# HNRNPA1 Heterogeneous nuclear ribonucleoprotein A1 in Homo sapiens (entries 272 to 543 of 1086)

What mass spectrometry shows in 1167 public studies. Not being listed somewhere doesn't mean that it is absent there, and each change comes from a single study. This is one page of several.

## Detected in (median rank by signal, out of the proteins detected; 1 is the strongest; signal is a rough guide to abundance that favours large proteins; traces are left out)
head and neck squamous cell carcinoma tumor [#120 of 9200 (1 study)]
H441 cells [#110 of 7600 (3 studies, 44 to 120)]
monocyte-derived mature dendritic cells [#79 of 3900 (1 study)]
AGS cells [#92 of 5300 (3 studies, 55 to 110)]
BJ-5ta cells [#100 of 6400 (1 study)]
KBM-7 cells [#110 of 7500 (1 study)]
T-REx-293 cells [#120 of 8900 (1 study)]
urothelial cells [#110 of 7500 (1 study)]
MCF-7 cells [#89 of 4600 (23 studies, middle half 40 to 180)]
meibomian gland carcinoma cells [#81 of 3800 (1 study)]
CD8+ CAR-T cells [#110 of 6400 (1 study)]
BT-20 cells [#120 of 8100 (1 study)]
luminal progenitor cells [#100 of 5800 (1 study)]
HCCLM3 cells [#110 of 5800 (1 study)]
Patu-T cells [#73 of 2800 (1 study)]
A549 cells [#110 of 6400 (23 studies, middle half 82 to 220)]
cardiac fibroblasts [#88 of 3900 (1 study)]
Flp-In 293 cells [#120 of 7700 (1 study)]
skin tumor [#84 of 3500 (2 studies, 82 to 86)]
SCC61 cells [#83 of 3300 (1 study)]
Hs 766T cells [#66 of 2100 (1 study)]
Huh1 cells [#110 of 5900 (2 studies, 40 to 180)]
colorectal cancer organoids [#100 of 4600 (4 studies, 22 to 530)]
HFF-1 cells [#100 of 4700 (4 studies, 37 to 130)]
tumor-associated macrophages [#100 of 4700 (2 studies, 43 to 160)]
UMRC-2 cells [#73 of 2400 (1 study)]
GAMG cells [#120 of 6600 (1 study)]
HPAC cells [#67 of 2000 (1 study)]
hTERT RPE-1 cells [#130 of 7800 (2 studies, 75 to 190)]
SNU-387 cells [#120 of 6300 (2 studies, 110 to 140)]
mammary epithelial and breast cancer cell lines [#100 of 4300 (1 study)]
internal thoracic artery endothelial cells [#85 of 3000 (1 study)]
foreskin fibroblasts [#85 of 3000 (1 study)]
naive pluripotent stem cells [#100 of 4300 (1 study)]
ARPE-19 cells [#130 of 6600 (2 studies, 77 to 180)]
cancer cell lines [#130 of 6600 (1 study)]
bladder cancer cell lines [#110 of 4900 (1 study)]
blastocyst [#120 of 5800 (1 study)]
monocytes [#88 of 3000 (3 studies, 77 to 120)]
THP-1 cells [#130 of 5900 (12 studies, middle half 47 to 240)]
PC-3 cells [#120 of 5200 (8 studies, middle half 55 to 170)]
CFPAC-1 cells [#75 of 2100 (1 study)]
double-positive cells [#120 of 5800 (1 study)]
LM2 cells [#140 of 7400 (1 study)]
Hs 578T cells [#120 of 5600 (2 studies, 79 to 170)]
THP-1 macrophages [#120 of 4800 (9 studies, middle half 59 to 130)]
HGEK-16 gingival keratinocytes (Homo sapiens with Aggregatibacter aphrophilus) [#96 of 3300 (1 study)]
kidney tubular epithelial cells [#160 of 9200 (1 study)]
HGEK-16 gingival keratinocytes [#93 of 3100 (1 study)]
kidney tubules [#120 of 5000 (1 study)]
C-33 A cells [#62 of 1400 (1 study)]
olfactory neuroepithelial cells [#91 of 2900 (1 study)]
epidermis [#72 of 1800 (2 studies, 37 to 110)]
ovarian tumor [#140 of 7300 (3 studies, 100 to 180)]
iPSC-derived neural cells [#160 of 8300 (1 study)]
epidermal keratinocytes [#100 of 3400 (2 studies, 39 to 160)]
RERF-LC-KJ cells [#98 of 3300 (1 study)]
vertebra bone marrow [#130 of 5400 (1 study)]
cortex-derived Silk-Ovarioids [#42 of 580 (1 study)]
bronchial epithelial cells [#110 of 3600 (2 studies, 48 to 160)]
HGEK-16 gingival keratinocytes (Homo sapiens with Aggregatibacter aphrophilus with Aggregatibacter actinomycetemcomitans) [#100 of 3300 (1 study)]
lymphoma cell lines [#170 of 9100 (1 study)]
medulla-derived Silk-Ovarioids [#43 of 580 (1 study)]
HGEK-16 gingival keratinocytes (Homo sapiens with Aggregatibacter actinomycetemcomitans) [#100 of 3300 (1 study)]
OCI cells [#96 of 2900 (1 study)]
Ewing sarcoma xenograft tumors (Homo sapiens with Mus musculus) [#140 of 5600 (1 study)]
BT-549 cells [#140 of 5900 (4 studies, 56 to 380)]
HEK293T cells (Homo sapiens with Human immunodeficiency virus 1) [#52 of 800 (1 study)]
organotypic epidermis [#150 of 6700 (1 study)]
mammary xenograft tumor (Homo sapiens with Mus musculus) [#170 of 8100 (1 study)]
placental villi [#110 of 3200 (1 study)]
NCM460 cells [#69 of 1300 (1 study)]
intrahepatic cholangiocarcinoma cell lines [#98 of 2700 (1 study)]
placental villi (Homo sapiens with Zika virus) [#110 of 3200 (1 study)]
LNCaP cells [#140 of 5000 (8 studies, middle half 120 to 170)]
fibroblasts (Homo sapiens with Human betaherpesvirus 5) [#160 of 6900 (1 study)]
cultured adipocytes [#150 of 6000 (1 study)]
osteosarcoma cells [#170 of 7100 (1 study)]
choroid plexus organoids [#160 of 6300 (1 study)]
pancreatic islets [#140 of 4700 (3 studies, 18 to 210)]
iPSC-derived neuronal cells [#170 of 7600 (1 study)]
iPSC-derived macrophages [#150 of 5300 (3 studies, 120 to 540)]
bone marrow [#120 of 3800 (2 studies, 34 to 220)]
GP2d cells [#160 of 6200 (1 study)]
skin organoid epidermis [#170 of 7100 (1 study)]
induced neurons [#160 of 5900 (5 studies, 53 to 760)]
jejunal enteroids [#170 of 6700 (1 study)]
U2OS cells [#170 of 6700 (9 studies, middle half 42 to 320)]
H1792 cells [#110 of 2900 (1 study)]
MEL202 R625G-DEG cells [#190 of 7900 (1 study)]
esophagus [#130 of 4000 (4 studies, 67 to 180)]
GSC456 glioblastoma stem cells [#180 of 7000 (1 study)]
pelvis [#160 of 5400 (1 study)]
NB1 cells [#200 of 8300 (2 studies, 47 to 350)]
vertebra [#160 of 5700 (1 study)]
HFFF-TERT fibroblasts (Homo sapiens with human cytomegalovirus) [#160 of 5800 (1 study)]
colon organoids [#160 of 5400 (2 studies, 35 to 290)]
giant cell tumor of bone cells [#180 of 7000 (1 study)]
breast tumor [#150 of 4600 (5 studies, 43 to 240)]
prostate cancer organoids [#190 of 7100 (1 study)]
lymphoblastoid cells [#130 of 3600 (2 studies, 71 to 200)]
pancreatic cancer cell lines [#130 of 3500 (1 study)]
ABC-1 cells [#130 of 3300 (1 study)]
CHP-212 cells [#99 of 1900 (1 study)]
astrocytes [#140 of 4000 (3 studies, 66 to 300)]
HFF-1 cells (Homo sapiens with Human betaherpesvirus 5) [#160 of 5100 (1 study)]
colorectal tumor [#180 of 6100 (3 studies, 130 to 350)]
honeycomb cyst airway [#140 of 3500 (1 study)]
endometrium [#150 of 4000 (1 study)]
OKF6/TERT1 cells [#150 of 4100 (1 study)]
tumor interstitial fluid [#110 of 2200 (1 study)]
Caki-1 cells [#99 of 1700 (2 studies, 73 to 120)]
mesenchymal stem cells [#200 of 6900 (2 studies, 49 to 350)]
SK-MEL-28 cells [#200 of 7000 (2 studies, 58 to 340)]
gingival epithelial cells [#81 of 1100 (1 study)]
MDA-MB-468 cells [#230 of 8800 (2 studies, 160 to 290)]
dermal fibroblasts [#180 of 5800 (7 studies, 33 to 470)]
DAOY cells [#190 of 5900 (2 studies, 77 to 300)]
small airway [#130 of 2600 (1 study)]
SiHa cells [#94 of 1400 (1 study)]
pelvis bone marrow [#180 of 5500 (1 study)]
lung tumor [#190 of 5900 (2 studies, 150 to 240)]
stem cell-derived cerebral organoids [#190 of 5600 (1 study)]
HFFF2 cells (Homo sapiens with Human betaherpesvirus 5) [#210 of 6800 (1 study)]
epithelium overlying fibroblastic foci [#130 of 2500 (1 study)]
Purkinje cells [#150 of 3400 (1 study)]
ovarian carcinoma [#170 of 4400 (1 study)]
spleen [#150 of 3200 (1 study)]
podocytes [#140 of 2900 (1 study)]
MCF7-TR cells [#95 of 1300 (1 study)]
SUIT-2.028 cells [#110 of 1700 (1 study)]
ReN-derived astrocytes [#130 of 2300 (1 study)]
patient-derived tumoroids [#220 of 6600 (1 study)]
trophoblast stem cells [#180 of 4400 (1 study)]
cerebral organoids [#220 of 6500 (6 studies, 21 to 1200)]
anterior lens capsule [#200 of 5500 (1 study)]
placenta barrier model [#230 of 7000 (1 study)]
iPSC-derived astrocytes (Homo sapiens with JC polyomavirus) [#240 of 7600 (1 study)]
iPSC-derived microglia [#220 of 6500 (3 studies, 71 to 350)]
pheochromocytoma cells [#170 of 3600 (1 study)]
intracellular in epithelial cells (Pseudomonas aeruginosa with Homo sapiens) [#180 of 4200 (1 study)]
hepatic progenitor cells [#160 of 3400 (1 study)]
HFFF2 cells [#230 of 6700 (1 study)]
liver metastasis [#240 of 7000 (1 study)]
melanoma [#240 of 7300 (3 studies, 120 to 360)]
A549 cells (Homo sapiens with Simian adenovirus Y25 with Severe acute respiratory syndrome coronavirus 2) [#230 of 6400 (1 study)]
colon goblet cells [#240 of 6800 (1 study)]
VL-17A cells [#230 of 6100 (1 study)]
lung adenocarcinoma [#200 of 4800 (2 studies, 82 to 330)]
tonsil [#180 of 3600 (2 studies, 62 to 290)]
SF188 cells [#160 of 2800 (1 study)]
HCC827 cells [#200 of 4500 (2 studies, 83 to 320)]
articular chondrocytes [#260 of 7200 (1 study)]
neuroblastoma cells [#100 of 1200 (2 studies, 96 to 110)]
glioblastoma cells [#220 of 4800 (4 studies, 43 to 1300)]
urothelial tumor cells [#190 of 3700 (1 study)]
chronic lymphocytic leukemia cells [#200 of 4000 (2 studies, 47 to 350)]
1321N1 cells [#330 of 11000 (1 study)]
NCI-H23 cells [#230 of 5400 (2 studies, 140 to 330)]
iPSC-derived cardioids [#210 of 4600 (1 study)]
BJ fibroblasts [#160 of 2500 (1 study)]
intestine [#160 of 2600 (1 study)]
retina [#200 of 4100 (2 studies, 180 to 220)]
Huh7 cells (Homo sapiens with SARS coronavirus) [#260 of 6500 (1 study)]
LS174T cells [#220 of 4700 (2 studies, 29 to 410)]
urothelial tumoroids [#200 of 3800 (1 study)]
RKO cells [#240 of 5600 (4 studies, 55 to 540)]
WI-38 cells [#160 of 2500 (1 study)]
midbrain organoids [#260 of 6300 (1 study)]
rectal cancer [#200 of 4000 (1 study)]
intestinal organoid monolayers (Homo sapiens with microbial community) [#260 of 6300 (1 study)]
HCT-15 cells [#260 of 5900 (2 studies, 50 to 460)]
exocrine pancreas parenchyma [#170 of 2500 (1 study)]
placenta [#160 of 2000 (2 studies, 120 to 190)]
adrenal gland [#280 of 6300 (3 studies, 55 to 420)]
A673 cells [#270 of 5900 (2 studies, 170 to 380)]
H1299 cells [#300 of 7300 (3 studies, 53 to 340)]
neural retina [#100 of 810 (1 study)]
colon mucosa [#210 of 3100 (2 studies, 190 to 220)]
prostate [#180 of 2500 (3 studies, 170 to 700)]
lung microvascular endothelial cells [#250 of 4600 (1 study)]
SGBS preadipocytes [#190 of 2600 (1 study)]
lymph node [#170 of 2000 (1 study)]
786-O cells [#150 of 1600 (1 study)]
skull bone marrow [#250 of 4300 (1 study)]
3D bone model [#220 of 3300 (1 study)]
breast [#230 of 3500 (4 studies, 180 to 530)]
cancer-associated fibroblasts [#320 of 6700 (2 studies, 180 to 460)]
MSTO-211H spheroids [#74 of 360 (1 study)]
cartilage chondrocytes [#220 of 3100 (1 study)]
craniopharyngioma [#240 of 3600 (1 study)]
B cells [#210 of 2900 (3 studies, 45 to 740)]
bile duct [#210 of 2800 (2 studies, 100 to 310)]
vertebral bone marrow [#110 of 760 (1 study)]
HCA2 fibroblasts [#180 of 2000 (1 study)]
NB4 cells [#280 of 4900 (2 studies, 53 to 500)]
middle temporal gyrus [#230 of 3200 (1 study)]
H292 cells [#160 of 1700 (1 study)]
neural stem cells [#380 of 8400 (2 studies, 29 to 730)]
pancreas [#250 of 3600 (6 studies, 120 to 1600)]
CHME3 cells [#260 of 3800 (1 study)]
kidney cortex [#250 of 3600 (2 studies, 66 to 440)]
fibroblasts (Homo sapiens with human cytomegalovirus) [#350 of 6600 (1 study)]
telencephalic organoids [#330 of 5900 (1 study)]
sensorimotor cortex [#250 of 3200 (1 study)]
ovary [#260 of 3600 (2 studies, 120 to 410)]
cortical organoids [#310 of 4800 (3 studies, 200 to 410)]
blood neutrophils [#280 of 3900 (8 studies, middle half 260 to 450)]
thrombus [#220 of 2300 (1 study)]
trigeminal ganglion [#220 of 2300 (1 study)]
WM989-A6-G3 cells [#79 of 280 (1 study)]
colon [#310 of 4400 (6 studies, 160 to 690)]
chorionic villi [#160 of 1100 (2 studies, 130 to 190)]
Tig120 fibroblasts [#280 of 3500 (1 study)]
monocyte-derived macrophages [#340 of 5000 (6 studies, 84 to 740)]
kidney [#290 of 3600 (6 studies, 59 to 2600)]
fibroblasts [#360 of 5700 (6 studies, 16 to 530)]
T24 cells [#360 of 5700 (3 studies, 56 to 1400)]
skin [#260 of 2900 (13 studies, middle half 200 to 290)]
MCF7 and T47D cells [#420 of 7400 (1 study)]
stratum corneum [#290 of 3500 (1 study)]
1BR3-hTERT cells [#420 of 7400 (1 study)]
CD4+CCR6+ T cells [#350 of 5000 (1 study)]
HFFF-TERT fibroblasts (Homo sapiens with Human betaherpesvirus 5) [#420 of 7000 (2 studies, 410 to 420)]
SNU-423 cells [#410 of 6600 (1 study)]
RT-112 cells [#260 of 2600 (2 studies, 86 to 430)]
bone marrow mesenchymal stem cells [#380 of 5500 (2 studies, 290 to 470)]
cerebellum [#310 of 3700 (3 studies, 260 to 360)]
cerebral cortex [#400 of 6100 (2 studies, 380 to 420)]
ovarian clear cell carcinoma cells [#410 of 6100 (1 study)]
fibroblasts (Homo sapiens with Murine respirovirus) [#450 of 7300 (1 study)]
endothelial cells [#270 of 2700 (2 studies, 220 to 320)]
Hep3B2.1-7 cells [#430 of 6600 (1 study)]
peripheral blood mononuclear cells [#320 of 3700 (2 studies, 68 to 580)]
glomerulus [#230 of 1900 (3 studies, 190 to 2300)]
HaCaT cells (Homo sapiens with Human alphaherpesvirus 1) [#410 of 5800 (1 study)]
myospheres [#270 of 2500 (1 study)]
dermis [#230 of 1800 (2 studies, 180 to 280)]
bone marrow mesenchymal stromal cells [#380 of 4800 (2 studies, 350 to 420)]
mammary gland [#170 of 950 (1 study)]
sonicate fluid [#240 of 1900 (2 studies, 220 to 270)]
olfactory mucosa [#330 of 3300 (1 study)]
SNU-C5 cells (Homo sapiens with Escherichia coli) [#540 of 9100 (1 study)]
NCI-H292 cells [#260 of 2000 (1 study)]
temporal cortex [#400 of 4800 (2 studies, 330 to 480)]
HepaRG cells [#270 of 2000 (2 studies, 210 to 330)]
lung [#330 of 3100 (9 studies, middle half 300 to 840)]
left ventricle [#470 of 6200 (3 studies, 320 to 650)]
skull [#390 of 4200 (2 studies, 240 to 530)]
meningioma [#200 of 1100 (3 studies, 150 to 440)]
cultured breast cell line [#500 of 6900 (1 study)]
thoracic aorta [#510 of 6800 (1 study)]
hepatocyte-like cells [#360 of 3300 (1 study)]
2-cell embryo [#490 of 6100 (1 study)]
oral squamous cell carcinoma tissue [#260 of 1700 (1 study)]
intestinal organoids [#220 of 1200 (2 studies, 150 to 290)]
alveoli [#240 of 1400 (1 study)]
jejunal mucosa [#520 of 6400 (1 study)]
small intestine epithelium [#190 of 890 (1 study)]
HFFF-TERT fibroblasts (Homo sapiens with Vaccinia virus) [#540 of 6900 (2 studies, 370 to 710)]
HFFF-TERT fibroblasts [#550 of 6900 (2 studies, 390 to 700)]
pancreatic stroma [#300 of 2000 (1 study)]
HEK293A cells [#440 of 4400 (1 study)]
HFF cells infected with parasites (Toxoplasma gondii with Homo sapiens) [#420 of 4000 (1 study)]
SNU-C5 cells [#600 of 8000 (1 study)]
tubulointerstitium [#240 of 1300 (1 study)]
jejunal enterocytes [#530 of 6200 (1 study)]
osteoblasts [#580 of 7100 (1 study)]
liver [#480 of 4700 (16 studies, middle half 310 to 630)]
cervix [#160 of 460 (1 study)]
OSU-CLL cells [#220 of 840 (1 study)]
primary hepatocytes [#580 of 5400 (2 studies, 430 to 720)]